**CHLRE_16g689087v5 Reticulon-like protein, Chlamydomonas reinhardtii**

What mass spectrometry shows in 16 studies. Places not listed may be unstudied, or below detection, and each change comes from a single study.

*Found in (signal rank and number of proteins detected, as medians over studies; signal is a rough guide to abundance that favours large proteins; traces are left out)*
- cultured cells	#820 of 2800 (14 studies, middle half 650 to 1100)

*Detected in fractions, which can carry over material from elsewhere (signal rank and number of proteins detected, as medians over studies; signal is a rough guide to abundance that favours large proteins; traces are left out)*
- cultured cells, lipid droplets	#93 of 390 (1 study)
- cultured cells, thylakoids	#450 of 2200 (1 study)

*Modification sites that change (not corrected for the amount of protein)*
- T24 phosphorylation (CHLRE_16g689087v5): high light for 24 h vs normal light — Chlamydomonas reinhardtii cells grown photoautotrophically in TP medium (strains CC-124, CC-125 and CC-4375 IFT46::YFP) — 3-fold higher (n=12)